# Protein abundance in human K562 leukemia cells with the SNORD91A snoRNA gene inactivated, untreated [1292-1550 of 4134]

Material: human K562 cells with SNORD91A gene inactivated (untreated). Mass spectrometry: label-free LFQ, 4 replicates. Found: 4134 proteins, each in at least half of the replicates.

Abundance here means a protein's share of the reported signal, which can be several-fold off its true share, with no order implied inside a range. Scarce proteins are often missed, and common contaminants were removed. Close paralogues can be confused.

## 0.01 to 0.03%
ABCB10, ATP-binding cassette sub-family B member 10, mitochondrial
ACBD5, Acyl-CoA-binding domain-containing protein 5
ACTN1, Alpha-actinin-1
AP3M1, AP-3 complex subunit mu-1
APOBEC3C, DNA dC->dU-editing enzyme APOBEC-3C
AUP1, Lipid droplet-regulating VLDL assembly factor AUP1
BLTP3A, Bridge-like lipid transfer protein family member 3A
BOLA2, BolA-like protein 2
BTF3L4, Transcription factor BTF3 homolog 4
CAPN2, Calpain-2 catalytic subunit
CAPZA2, F-actin-capping protein subunit alpha-2
CAST, Calpastatin
CCAR1, Cell division cycle and apoptosis regulator protein 1
CDK11B/CDK11A, Cyclin-dependent kinase 11B
CEBPZ, CCAAT/enhancer-binding protein zeta
CENPF, Centromere protein F
CHTOP, Chromatin target of PRMT1 protein
CISD2, CDGSH iron-sulfur domain-containing protein 2
CKAP5, Cytoskeleton-associated protein 5
CLTA, Clathrin light chain A
CLUH, Clustered mitochondria protein homolog
COPG2, Coatomer subunit gamma-2
CPNE1, Copine-1
CPSF2, Cleavage and polyadenylation specificity factor subunit 2
DAP3, Small ribosomal subunit protein mS29
DBNL, Drebrin-like protein
DNPH1, 5-hydroxymethyl-dUMP N-hydrolase
DYNC1I2, Cytoplasmic dynein 1 intermediate chain 2
DYNLRB1/DYNLRB2, Dynein light chain roadblock-type 1
EIF2B4, Translation initiation factor eIF2B subunit delta
EIF2D, Eukaryotic translation initiation factor 2D
ELOVL1, Very long chain fatty acid elongase 1
EXOSC2, Exosome complex component RRP4
GAPVD1, GTPase-activating protein and VPS9 domain-containing protein 1
GCSH, Glycine cleavage system H protein, mitochondrial
GDI1, Rab GDP dissociation inhibitor alpha
GET3, ATPase GET3
GIT1, ARF GTPase-activating protein GIT1
GLUL, Glutamine synthetase
GSTK1, Glutathione S-transferase kappa 1
HIC2, Hypermethylated in cancer 2 protein
IDE, Insulin-degrading enzyme
IFITM3, Interferon-induced transmembrane protein 3
IKBKB, Inhibitor of nuclear factor kappa-B kinase subunit beta
ITGB1, Integrin beta-1
KYAT3, Kynurenine--oxoglutarate transaminase 3
LSM3, U6 snRNA-associated Sm-like protein LSm3
MACF1, Microtubule actin crosslinking factor 1
MAP1B, Microtubule-associated protein 1B
MICU2, Calcium uptake protein 2, mitochondrial
MOV10, Helicase MOV-10
NCAPG, Condensin complex subunit 3
NDRG2, Protein NDRG2
NDUFS3, NADH dehydrogenase [ubiquinone] iron-sulfur protein 3, mitochondrial
NMD3, 60S ribosomal export protein NMD3
NOMO3/NOMO2, BOS complex subunit NOMO3
NRBP1, Nuclear receptor-binding protein
NUBP2, Cytosolic Fe-S cluster assembly factor NUBP2
NUFIP2, FMR1-interacting protein NUFIP2
NUP133, Nuclear pore complex protein Nup133
NUP85, Nuclear pore complex protein Nup85
OTUB1, Ubiquitin thioesterase OTUB1
OXSR1, Serine/threonine-protein kinase OSR1
PDCD11, Protein RRP5 homolog
PDCD4, Programmed cell death protein 4
PES1, Pescadillo homolog
PHF6, PHD finger protein 6
PIN1, Peptidyl-prolyl cis-trans isomerase NIMA-interacting 1
PITRM1, Presequence protease, mitochondrial
PLD3, 5'-3' exonuclease PLD3
PLEC, Plectin
PPP1CB, Serine/threonine-protein phosphatase PP1-beta catalytic subunit
PPP2R1B, Serine/threonine-protein phosphatase 2A 65 kDa regulatory subunit A beta isoform
PRKCB, Protein kinase C beta type
PRP4K, Serine/threonine-protein kinase PRP4 homolog
PRPF4, U4/U6 small nuclear ribonucleoprotein Prp4
PRPS2, Ribose-phosphate pyrophosphokinase 2
PRPSAP2, Phosphoribosyl pyrophosphate synthase-associated protein 2
PSMG2, Proteasome assembly chaperone 2
RAB21, Ras-related protein Rab-21
RAD50, DNA repair protein RAD50
RANBP2, E3 SUMO-protein ligase RanBP2
RANBP3, Ran-binding protein 3
RAP2B, Ras-related protein Rap-2b
RBM15, RNA-binding protein 15
REXO2, Oligoribonuclease, mitochondrial
RHOC, Rho-related GTP-binding protein RhoC
RHOT2, Mitochondrial Rho GTPase 2
RIDA, 2-iminobutanoate/2-iminopropanoate deaminase
RPF2, Ribosome production factor 2 homolog
RPIA, Ribose-5-phosphate isomerase
RRP1, Ribosomal RNA processing protein 1 homolog A
RRP15, RRP15-like protein
RRP1B, Ribosomal RNA processing protein 1 homolog B
SAP18, Histone deacetylase complex subunit SAP18
SART1, U4/U6.U5 tri-snRNP-associated protein 1
SBDS, Ribosome maturation protein SBDS
SCAF8, SR-related and CTD-associated factor 8
SCAMP2, Secretory carrier-associated membrane protein 2
SCAMP3, Secretory carrier-associated membrane protein 3
SEPTIN9, Septin-9
SF3B4, Splicing factor 3B subunit 4
SLC25A21, Mitochondrial 2-oxodicarboxylate carrier
SLC25A4, ADP/ATP translocase 1
SLC2A3/SLC2A14, Solute carrier family 2, facilitated glucose transporter member 3
SLC38A2, Sodium-coupled neutral amino acid symporter 2
SLC7A5, Large neutral amino acids transporter small subunit 1
SMAP2, Stromal membrane-associated protein 2
SMARCB1, SWI/SNF-related matrix-associated actin-dependent regulator of chromatin subfamily B member 1
SMARCC1, SWI/SNF complex subunit SMARCC1
SMU1, WD40 repeat-containing protein SMU1
SNAP23, Synaptosomal-associated protein 23
SON, Protein SON
SPTLC1, Serine palmitoyltransferase 1
SRP54, Signal recognition particle subunit SRP54
STK26, Serine/threonine-protein kinase 26
STOM, Stomatin
SUN1, SUN domain-containing protein 1
SUPT5H, Transcription elongation factor SPT5
TBCE, Tubulin-specific chaperone E
THOC2, THO complex subunit 2
THOC6, THO complex subunit 6
THUMPD1, THUMP domain-containing protein 1
TMED7, Transmembrane emp24 domain-containing protein 7
TMEM109, Voltage-gated monoatomic cation channel TMEM109
TMEM43, Transmembrane protein 43
TPM3, Tropomyosin 3
TPP2, Tripeptidyl-peptidase 2
TRIM25, E3 ubiquitin/ISG15 ligase TRIM25
TRIP6, Thyroid receptor-interacting protein 6
TRMT10C, tRNA methyltransferase 10 homolog C
TUBB4A, Tubulin beta-4A chain
TUBG1/TUBG2, Tubulin gamma-1 chain
TYMS, Thymidylate synthase
UBR5, E3 ubiquitin-protein ligase UBR5
UTP15, U3 small nucleolar RNA-associated protein 15 homolog
VAMP7, Vesicle-associated membrane protein 7
WDR3, WD repeat-containing protein 3
WDR5, WD repeat-containing protein 5
YBX3, Y-box-binding protein 3
YOD1, Ubiquitin thioesterase OTU1
ZMPSTE24, CAAX prenyl protease 1 homolog
ZYX, Zyxin

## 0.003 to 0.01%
AATF, Protein AATF
AFG3L2, Mitochondrial inner membrane m-AAA protease component AFG3L2
AIFM2, Ferroptosis suppressor protein 1
AKAP9, A-kinase anchor protein 9
AKR1A1, Aldo-keto reductase family 1 member A1
ALDH1A1, Aldehyde dehydrogenase 1A1
ALDH1B1, Aldehyde dehydrogenase X, mitochondrial
ALDH2, Aldehyde dehydrogenase, mitochondrial
AP1M1, AP-1 complex subunit mu-1
AP3D1, AP-3 complex subunit delta-1
ATG3, Ubiquitin-like-conjugating enzyme ATG3
ATP5PB, ATP synthase peripheral stalk subunit b, mitochondrial
ATP6V1C1, V-type proton ATPase subunit C 1
ATP6V1E1, V-type proton ATPase subunit E 1
BANF1, Barrier-to-autointegration factor
BCAP31, B-cell receptor-associated protein 31
CDK2, Cyclin-dependent kinase 2
CKMT1A, Creatine kinase U-type, mitochondrial
CLINT1, Clathrin interactor 1
CMYA5, Cardiomyopathy-associated protein 5
COPE, Coatomer subunit epsilon
COPS2, COP9 signalosome complex subunit 2
CPPED1, Serine/threonine-protein phosphatase CPPED1
CSNK2A2, Casein kinase II subunit alpha'
CUL9, Cullin-9
DBN1, Drebrin
DCAF7, DDB1- and CUL4-associated factor 7
DCTN1, Dynactin subunit 1
DCXR, L-xylulose reductase
DENR, Density-regulated protein
DHFR, Dihydrofolate reductase
DNAJA3, DnaJ homolog subfamily A member 3, mitochondrial
DNASE2, Deoxyribonuclease-2-alpha
EIF1, Eukaryotic translation initiation factor 1
ERO1A, ERO1-like protein alpha
EXOSC9, Exosome complex component RRP45
GALNT2, Polypeptide N-acetylgalactosaminyltransferase 2
GFUS, GDP-L-fucose synthase
GLS, Glutaminase kidney isoform, mitochondrial
GNB1, Guanine nucleotide-binding protein G(I)/G(S)/G(T) subunit beta-1
GTF2F1, General transcription factor IIF subunit 1
GTPBP1, GTP-binding protein 1
HDLBP, Vigilin
HEXB, Beta-hexosaminidase subunit beta
HK2, Hexokinase-2
HMGN1, Non-histone chromosomal protein HMG-14
IGF2R, Cation-independent mannose-6-phosphate receptor
ILKAP, Integrin-linked kinase-associated serine/threonine phosphatase 2C
ITGA5, Integrin alpha-5
LAMTOR3, Ragulator complex protein LAMTOR3
LAS1L, Ribosomal biogenesis protein LAS1L
LIG1, DNA ligase 1
MAK16, Protein MAK16 homolog
MAPRE2, Microtubule-associated protein RP/EB family member 2
MDC1, Mediator of DNA damage checkpoint protein 1
MOGS, Mannosyl-oligosaccharide glucosidase
MPDU1, Mannose-P-dolichol utilization defect 1 protein
MPST, 3-mercaptopyruvate sulfurtransferase
MRPS9, Small ribosomal subunit protein uS9m
MTA3, Metastasis-associated protein MTA3
MTHFD1L, Monofunctional C1-tetrahydrofolate synthase, mitochondrial
NDUFA8, NADH dehydrogenase [ubiquinone] 1 alpha subcomplex subunit 8
NGLY1, Peptide-N(4)-(N-acetyl-beta-glucosaminyl)asparagine amidase
NOC3L, Nucleolar complex protein 3 homolog
NOP14, Nucleolar protein 14
NPLOC4, Nuclear protein localization protein 4 homolog
NQO1, NAD(P)H dehydrogenase [quinone] 1
NTMT1, N-terminal Xaa-Pro-Lys N-methyltransferase 1
NUP58, Nucleoporin p58/p45
OPA1, Dynamin-like GTPase OPA1, mitochondrial
OSBP, Oxysterol-binding protein 1
OTUD6B, Deubiquitinase OTUD6B
PAK1IP1, p21-activated protein kinase-interacting protein 1
PLXNA1, Plexin-A1
POLR2B, DNA-directed RNA polymerase II subunit RPB2
POR, NADPH--cytochrome P450 reductase
PPAN, Suppressor of SWI4 1 homolog
PPP1R8, Nuclear inhibitor of protein phosphatase 1
PRRC1, Protein PRRC1
PTCD3, Small ribosomal subunit protein mS39
PTRH2, Peptidyl-tRNA hydrolase 2, mitochondrial
RANBP9, Ran-binding protein 9
RHEB, GTP-binding protein Rheb
RIF1, Telomere-associated protein RIF1
RPS6KA3, Ribosomal protein S6 kinase alpha-3
RRM2, Ribonucleoside-diphosphate reductase subunit M2
RTN1, Reticulon-1
SAR1B, Small COPII coat GTPase SAR1B
SARS2, Serine--tRNA ligase, mitochondrial
SART3, Spliceosome associated factor 3, U4/U6 recycling protein
SBNO1, Protein strawberry notch homolog 1
SCP2, Sterol carrier protein 2
SEC11A, Signal peptidase complex catalytic subunit SEC11A
SEC63, Translocation protein SEC63 homolog
SKIC8, Superkiller complex protein 8
SMNDC1, Survival of motor neuron-related-splicing factor 30
SNAP29, Synaptosomal-associated protein 29
SNX3, Sorting nexin-3
SRP68, Signal recognition particle subunit SRP68
SUCLG2, Succinate--CoA ligase [GDP-forming] subunit beta, mitochondrial
SUPV3L1, ATP-dependent RNA helicase SUPV3L1, mitochondrial
SYMPK, Symplekin
TBL2, Transducin beta-like protein 2
THOC3, THO complex subunit 3
TIMM17B, Mitochondrial import inner membrane translocase subunit Tim17-B
TIPRL, TIP41-like protein
TOR1AIP1, Torsin-1A-interacting protein 1
UBLCP1, Ubiquitin-like domain-containing CTD phosphatase 1
UBTF, Nucleolar transcription factor 1
UFM1, Ubiquitin-fold modifier 1
USP47, Ubiquitin carboxyl-terminal hydrolase 47
UTP14A, U3 small nucleolar RNA-associated protein 14 homolog A
WBP11, WW domain-binding protein 11
WDR4, tRNA (guanine-N(7)-)-methyltransferase non-catalytic subunit WDR4
XPNPEP1, Xaa-Pro aminopeptidase 1
ZPR1, Zinc finger protein ZPR1